Title: Drosophila melanogaster Long-chain-fatty-acid--CoA ligase heimdall (hll)

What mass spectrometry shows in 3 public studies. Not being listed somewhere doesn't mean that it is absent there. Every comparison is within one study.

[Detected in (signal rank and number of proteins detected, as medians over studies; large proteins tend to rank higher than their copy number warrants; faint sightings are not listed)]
* flight muscle  no. 1100 of 2200 (1 study)
* prepupa  no. 2200 of 6900 (1 study)

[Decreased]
* Lsp2 RNAi vs lacZ RNAi control — adult female Drosophila melanogaster at day 4 — 2.1x (n=6)
* POLγ exonuclease-deficient mtDNA mutator vs tamas wild-type control — fat body of third instar Drosophila melanogaster larvae — 5.2x (n=4)